== Glycerol-3-phosphate dehydrogenase (GPD2), Cavia porcellus ==

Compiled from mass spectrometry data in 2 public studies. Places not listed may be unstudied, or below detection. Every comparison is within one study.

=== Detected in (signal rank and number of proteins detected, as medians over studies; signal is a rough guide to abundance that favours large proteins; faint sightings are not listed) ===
  choroid [rank 580 of 6700 (1 study)]
  sclera [rank 850 of 6100 (1 study)]
  cochlea [rank 470 of 1300 (1 study)]
  retina [rank 2500 of 6600 (1 study)]